## Homo sapiens SLC12A8 (Solute carrier family 12 member 8)

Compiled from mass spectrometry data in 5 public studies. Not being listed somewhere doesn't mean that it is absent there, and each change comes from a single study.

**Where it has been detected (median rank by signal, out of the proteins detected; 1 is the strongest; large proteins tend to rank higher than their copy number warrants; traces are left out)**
- mammary xenograft tumor (Homo sapiens with Mus musculus); no. 2500 of 8300 (1 study)
- LS180 cells; no. 7600 of 11000 (1 study)

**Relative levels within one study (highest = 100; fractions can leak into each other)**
- HCC70 cells 100, HCC1187 cells 54, HCC1937 cells 54, LCC2 cells 45, down to MCF7 cells 32
- T47D cells 100, HCC38 cells 96, BT-20 cells 82, HCC1419 cells 74, down to SUM149PT cells 30

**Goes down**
- large cell neuroendocrine carcinoma vs adenocarcinoma [early-stage non-small cell lung cancer tumours]: 1.7x (n=10)
- IFN-γ (48 h) vs no IFN-γ, both with PTP4A1 siRNA [human NCI-H1944 lung adenocarcinoma cells]: 1.5x (n=3)